## SAOUHSC_01679 (Threonylcarbamoyladenosine tRNA methylthiotransferase MtaB), Staphylococcus aureus

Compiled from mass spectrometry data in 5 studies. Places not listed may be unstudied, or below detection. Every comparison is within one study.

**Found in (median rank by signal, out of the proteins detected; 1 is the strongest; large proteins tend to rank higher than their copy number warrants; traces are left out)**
  cultured cells | rank 620 of 1500 (5 studies, 510 to 830)

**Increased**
  A549 cell infection environment vs TSB medium — ciprofloxacin-sensitive Staphylococcus aureus (strain NCTC 8325 background) — 2.3x (n=3)
  ciprofloxacin-resistant vs ciprofloxacin-sensitive strain, both in TSB medium — ciprofloxacin-resistant Staphylococcus aureus (strain NCTC 8325 background) vs ciprofloxacin-sensitive Staphylococcus aureus (strain NCTC 8325 background) — 2.8x (n=3)

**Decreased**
  A549 cell infection environment vs TSB medium — ciprofloxacin-resistant Staphylococcus aureus (strain NCTC 8325 background) — 1.6x (n=3)